SPR (Sepiapterin reductase) in Macaca fascicularis

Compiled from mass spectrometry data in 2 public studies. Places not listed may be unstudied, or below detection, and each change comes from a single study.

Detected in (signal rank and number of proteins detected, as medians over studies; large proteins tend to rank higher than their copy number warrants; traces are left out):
- spinal cord  no. 2000 of 5200 (1 study)
- cerebral cortex  no. 2800 of 5300 (1 study)

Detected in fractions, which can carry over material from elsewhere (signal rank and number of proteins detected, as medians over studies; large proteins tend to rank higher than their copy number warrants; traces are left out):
- cerebral cortex, synaptosomes  no. 1100 of 7900 (1 study)